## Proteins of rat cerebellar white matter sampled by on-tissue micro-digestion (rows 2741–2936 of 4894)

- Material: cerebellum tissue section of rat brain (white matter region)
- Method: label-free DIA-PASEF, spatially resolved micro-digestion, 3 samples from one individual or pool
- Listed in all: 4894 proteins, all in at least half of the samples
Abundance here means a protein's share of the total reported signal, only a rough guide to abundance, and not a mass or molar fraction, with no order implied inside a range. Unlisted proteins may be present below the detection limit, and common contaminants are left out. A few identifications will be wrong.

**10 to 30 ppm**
Acetoacetyl-CoA synthetase (Aacs) [Q9JMI1]; Cholesterol transporter ABCA5 (Abca5) [Q8CF82]; Acyl-CoA-binding domain-containing protein 5 (Acbd5) [A0FKI7]; Actin, alpha skeletal muscle (Acta1) [P68136]; Adenylate cyclase type 5 (Adcy5) [Q04400]; Adhesion G protein-coupled receptor B1 (Adgrb1) [C0HL12]; Adhesion G-protein coupled receptor G1 (Adgrg1) [Q8K3V3]; ADP-dependent glucokinase (Adpgk) [A6J519]; Protein argonaute-1 (Ago1) [A0A8I5Y871].
Adenylate kinase isoenzyme 5 (Ak5) [A6HWM1]; A-kinase anchoring protein 10 (Akap10) [A0A8I5ZY40]; Amphoterin-induced protein 1 (Amigo1) [Q80ZD7]; Ankyrin repeat and FYVE domain containing 1 (Ankfy1) [A0A8I5Y6Q8]; Anoctamin (Ano10) [A0A8I5ZUI2]; Amyloid beta precursor like protein 2 (Aplp2) [P15943]; Brefeldin A-inhibited guanine nucleotide-exchange protein 2 (Arfgef2) [Q7TSU1]; Rho GTPase-activating protein 35 (Arhgap35) [P81128]; Rho guanine nucleotide exchange factor 12 (Arhgef12) [A0A0G2K860].
Rho/Rac guanine nucleotide exchange factor 18 (Arhgef18) [A0A8I5ZLL3]; Armadillo repeat-containing protein 8 (Armc8) [F1M943]; Branched-chain-amino-acid aminotransferase, mitochondrial (Bcat2) [O35854]; Dual E2 ubiquitin-conjugating enzyme/E3 ubiquitin-protein ligase BIRC6 (Birc6) [A0A0G2JZ53]; Bridge-like lipid transfer protein family member 3B (Bltp3b) [A0A8I5Y0N1]; Uncharacterized protein RGD1302996 (C20h6orf136) [A6KT78]; Voltage-dependent P/Q-type calcium channel subunit alpha-1A (Cacna1a) [P54282]; Calmodulin-regulated spectrin-associated protein 1 (Camsap1) [D3Z8E6]; Cullin-associated NEDD8-dissociated protein 2 (Cand2) [Q9R0L4].
Histone-arginine methyltransferase CARM1 (Carm1) [Q4AE70]; E3 ubiquitin-protein ligase CBL (Cbl) [A0A0U1ZFN5]; Cerebellin-1 (Cbln1) [P63182]; Coiled-coil and C2 domain-containing protein 1A (Cc2d1a) [Q66HA5]; Coiled-coil domain-containing protein 127 (Ccdc127) [Q6PEB9]; Similar to 1700054N08Rik protein (Predicted) (Ccsap) [A6KIZ1]; Centromere protein V (Cenpv) [D4A9A3]; Craniofacial development protein 1 (Cfdp1) [Q75UQ2]; Chimaerin (Chn2) [A6K0U4].
Similar to CLIP-170-related protein (Predicted) (Clip3) [A6J9W1]; Mitochondrial disaggregase (Clpb) [Q9WTT2]; Connector enhancer of kinase suppressor of ras 2 (Cnksr2) [Q9Z1T4]; Collagen type XII alpha 1 chain (Col12a1) [A0A0G2KAJ7]; Coatomer subunit gamma-1 (Copg1) [Q4AEF8]; Coenzyme Q-binding protein COQ10 homolog B, mitochondrial (Coq10a) [A0A0G2JYY6]; Atypical kinase COQ8A, mitochondrial (Coq8a) [Q5BJQ0]; Ubiquinone biosynthesis protein COQ9, mitochondrial (Coq9) [Q68FT1]; Coronin (Coro2a) [A0A0G2QC56].
Carnitine O-palmitoyltransferase 1, liver isoform (Cpt1a) [P32198]; Cytokine receptor-like factor 3 (Crlf3) [A0A8I6AEZ7]; non-specific serine/threonine protein kinase (Csnk1e) [A6HSR8]; NADH-cytochrome b5 reductase 2 (Cyb5r2) [Q6AY12]; Cytoglobin (Cygb) [Q921A4]; Ubiquitin carboxyl-terminal hydrolase CYLD (Cyld) [Q66H62]; Uncharacterized protein RGD1305961_predicted (Cyria) [A0A0G2JTE1]; Dynactin subunit 5 (Dctn5) [A6I8W6]; Nucleolar RNA helicase 2 (Ddx21) [Q3B8Q1].
DENN domain containing 4B (Dennd4b) [A0A8I6AH06]; Diacylglycerol kinase beta (Dgkb) [P49621]; DnaJ (Hsp40) homolog, subfamily A, member 4 (Dnaja4) [Q4QR73]; Dynein light chain 1, cytoplasmic (Dynll1) [P63170]; Double zinc ribbon and ankyrin repeat-containing protein 1 (Dzank1) [D4A039]; Ecm29 proteasome adaptor and scaffold (Ecpas) [A0A8I5ZR65]; Eukaryotic translation elongation factor 1 epsilon-1 (Eef1e1) [A0A8I6AE61]; Eukaryotic translation initiation factor 4C (Eif1ax) [A0A8I6A8I7]; Eukaryotic translation initiation factor 2A (Eif2a) [A0A8I6GH40].
Translation initiation factor eIF2B subunit epsilon (Eif2b5) [Q64350]; Eukaryotic translation initiation factor 5B (Eif5b) [B2GUV7]; ER membrane protein complex subunit 4 (Emc4) [A6HP48]; Endoplasmic reticulum membrane protein complex subunit 7 (Emc7) [A6HP51]; Echinoderm microtubule-associated protein-like 4 (Eml4) [A0A0G2K2Z0]; Ephrin type-A receptor 7 (Epha7) [P54759]; Epidermal growth factor receptor substrate 15 (Eps15) [A7BFV9]; Erbin (Erbin) [A0A8I5ZWX2]; Endoplasmic reticulum metallopeptidase 1 (Ermp1) [Q6UPR8].
Ecotropic viral integration site 5-like (Evi5l) [A0A0G2K1A4]; Family with sequence similarity 117, member B (Fam117b) [F1M8D5]; Family with sequence similarity 171, member A2 (Fam171a2) [D3ZT47]; Fibroblast growth factor receptor (Fgfr3) [A0A0G2K210]; FLII, actin remodeling protein (Flii) [F7F0E5]; FRY microtubule binding protein (Fry) [A0A096MKB4]; Gap junction protein (Gjc3) [F1LPT0]; Metabotropic glutamate receptor 3 (Grm3) [P31422]; G-rich sequence factor 1 (Grsf1) [A0A0G2JTY6].
Guanylate cyclase soluble subunit beta-1 (Gucy1b1) [P20595]; Hyaluronan and proteoglycan link protein 4 (Hapln4) [A6KA91]; HCLS1-associated protein X-1 (Hax1) [Q7TSE9]; E3 ubiquitin-protein ligase HECTD3 (Hectd3) [F1LVZ9]; Beta-hexosaminidase subunit beta (Hexb) [Q6AXR4]; Non-histone chromosomal protein HMG-17 (Hmgn2) [P18437]; Heat shock protein beta-1 (Hspb1) [P42930]; Scaffold protein ILK (Ilk) [Q99J82]; Importin 4 (Predicted), isoform CRA_b (Ipo4) [A6KH24].
Importin 9 (Predicted) (Ipo9) [A6ICF3]; Interferon regulatory factor 2 binding protein 1 (Predicted) (Irf2bp1) [A6J8I8]; Jupiter microtubule associated homolog 1 (Jpt1) [Q6AXU6]; KIAA0930 homolog (Kiaa0930) [A0A8L2QM38]; Kinesin-associated protein 3 (Kifap3) [A0A0G2K0P1]; Serine beta-lactamase-like protein LACTB, mitochondrial (Lactb) [A6KEZ7]; Lysosome-associated membrane glycoprotein 1 (Lamp1) [P14562]; Low density lipoprotein receptor adapter protein 1 (Ldlrap1) [D3ZAR1]; RCG29452 (Lingo3) [A6K8F1].
E3 ubiquitin-protein ligase LRSAM1 (Lrsam1) [A0A8I6AEY5]; Map4k4 [A0A8I5ZL09]; Mitogen-activated protein kinase 9 (Mapk9) [P49186]; non-specific serine/threonine protein kinase (Mapkapk2) [A0A8I5Y100]; Methionine aminopeptidase 2 (Metap2) [P38062]; Mitofusin-1 (Mfn1) [Q8R4Z9]; F-actin monooxygenase (Mical3) [A0A8I5Y064]; MOB-like protein phocein (Mob4) [Q9QYW3]; Protein misato homolog 1 (Msto1) [A6J6A9].
Metastasis-associated protein MTA1 (Mta1) [Q62599]; Myotubularin-related protein 12 (Mtmr12) [Q5FVM6]; Myeloid-associated differentiation marker (Myadm) [Q6VBQ5]; Unconventional myosin-Ib (Myo1b) [Q05096]; N-alpha-acetyltransferase 35, NatC auxiliary subunit (Naa35) [Q6DKG0]; N-acylneuraminate-9-phosphatase (Nanp) [Q5M969]; Serine/threonine-protein kinase Nek9 (Nek9) [A0A8I6AQL7]; NFATC2-interacting protein (Nfatc2ip) [Q6AYG7]; NHL repeat-containing protein 2 (Nhlrc2) [A0A8I6APX7].
Protein Niban 2 (Niban2) [B4F7E8]; Nidogen-2 (Nid2) [B5DFC9]; Neuroplastin (Nptn) [P97546]; NT-3 growth factor receptor (Ntrk3) [Q03351]; NUBP iron-sulfur cluster assembly factor like (Nubpl) [A0A8I6ARC8]; Nuclear mitotic apparatus protein 1 (Numa1) [F1LW91]; Protein OSCP1 (Oscp1) [Q4QQS3]; Oxidoreductase NAD-binding domain-containing protein 1 (Oxnad1) [A0A0G2K466]; 3-oxoacyl-[acyl-carrier-protein] synthase, mitochondrial (Oxsm) [A6K049].
Serine/threonine-protein kinase PAK 3 (Pak3) [Q62829]; Poly [ADP-ribose] polymerase 1 (Parp1) [P27008]; Poly [ADP-ribose] polymerase (Parp14) [F1LZ05]; 6-phosphofructo-2-kinase/fructose-2,6-bisphosphatase 2 (Pfkfb2) [Q9JJH5]; Phosphorylase b kinase gamma catalytic chain, skeletal muscle/heart isoform (Phkg1) [P13286]; Phosphatidylinositol 4-kinase type 2-alpha (Pi4k2a) [Q99M64]; Presequence protease, mitochondrial (Pitrm1) [A0A0G2K6D5]; Plexin-B2 (Plxnb2) [A0A0G2K2Y9]; Polyribonucleotide nucleotidyltransferase 1, mitochondrial (Pnpt1) [A6JQA4].
Protein O-glucosyltransferase 1 (Poglut1) [G3V9D0]; DNA polymerase delta interacting protein 3 (Poldip3) [A0A0G2JXM5]; Protein phosphatase 1G (Ppm1g) [F1LNI5]; Prolyl endopeptidase (Prep) [O70196]; Pre-mRNA processing factor 40 homolog A (Prpf40a) [A0A8I5ZVY5]; Similar to RIKEN cDNA B230206N24 (Predicted), isoform CRA_a (Prrt3) [A6IBS6]; Prostaglandin E synthase 2 (Ptges2) [A6JU62]; Focal adhesion kinase 1 (Ptk2) [O35346]; Ras-related protein Rab-28 (Rab28) [P51158].
RAB GTPase activating protein 1 (Rabgap1) [A0A8I5Y656]; Receptor expression-enhancing protein (Reep1) [A0A8I5ZTG4]; HCLS1-binding protein 3 (RGD1311331_predicted) [A6HAL7]; GTP-binding protein Rheb (Rheb) [Q62639]; RNA polymerase II-associated protein 3 (Rpap3) [Q68FQ7]; Small ribosomal subunit protein uS9 (Rps16) [P62250]; RT1.A1(F) protein (RT1.A1(f)) [Q31257]; SAM and SH3 domain containing 1 (Sash1) [A0A8I5ZPI4]; Lysosome membrane protein 2 (Scarb2) [P27615].
Secretogranin-3 (Scg3) [P47868]; Sodium channel protein type 1 subunit alpha (Scn1a) [P04774]; Serpinc1 [A6ID68]; Electroneutral sodium bicarbonate exchanger 1 (Slc4a8) [Q6RVG2]; Sodium/hydrogen exchanger (Slc9a7) [D3ZCI2]; SRA stem-loop-interacting RNA-binding protein, mitochondrial (Slirp) [A6JEA9]; Mothers against decapentaplegic homolog 4 (Smad4) [O70437]; SWI/SNF-related matrix-associated actin-dependent regulator of chromatin subfamily B member 1 (Smarcb1) [A0A8I6AVW5]; Spcs1 [A6KG15].
Signal recognition particle subunit SRP54 (Srp54) [Q6AYB5]; Signal recognition particle subunit SRP72 (Srp72) [A0A8I5ZUX3]; non-specific serine/threonine protein kinase (Srpk2) [A0A0G2JX62]; Signal recognition particle receptor subunit beta (Srprb) [Q4FZX7]; Signal transducer and activator of transcription 5B (Stat5b) [P52632]; Serine-threonine kinase receptor-associated protein (Strap) [Q5XIG8]; Syntaxin-17 (Stx17) [Q9Z158]; Protein TANC2 (Tanc2) [F1LTE0]; Tax1-binding protein 1 homolog (Tax1bp1) [Q66HA4].
TBC1 domain family, member 22a (Tbc1d22a) [A0A8I5ZPV1]; Transferrin receptor protein 1 (Tfrc) [Q99376]; Fructose-2,6-bisphosphatase TIGAR (Tigar) [A0A0G2K8S8]; Tropomodulin-1 (Tmod1) [P70567]; Tenascin (Tnc) [B2LYI9]; Nucleoprotein TPR (Tpr) [F1MA98]; Trafficking protein particle complex subunit 8 (Trappc8) [A0A8I6G9Y3]; Tripartite motif-containing protein 46 (Trim46) [A0A0G2JXN2]; Tripartite motif-containing 67 (Trim67) [D3ZTX1].
TSC22 domain family protein 4 (Tsc22d4) [Q3B8N7]; Ubiquitin conjugation factor E4 (Ube4b) [A0A8I6GAW9]; Ubiquilin-1 (Ubqln1) [Q9JJP9]; E3 ubiquitin-protein ligase (Ubr1) [A0A8I5ZK69]; E3 ubiquitin-protein ligase (Ubr3) [D4A7F0]; Nucleolar transcription factor 1 (Ubtf) [P25977]; Ubiquitin carboxyl-terminal hydrolase 10 (Usp10) [Q3KR59]; VPS39 subunit of HOPS complex (Vps39) [A0A8I6A3C4]; von Willebrand factor A domain-containing protein 1 (Vwa1) [Q642A6].
von Willebrand factor A domain-containing protein 5A (Vwa5a) [Q75WE7]; WASH complex subunit 1 (Washc1) [B2RYF7]; WASH complex subunit 2 (Washc2) [Q80X08]; WASH complex subunit 5 (Washc5) [F1M1B3]; WD repeat domain 11 (Wdr11) [D3Z9L5]; WD repeat-containing protein 91 (Wdr91) [B2RYI0]; Y-box-binding protein 3 (Ybx3) [Q62764].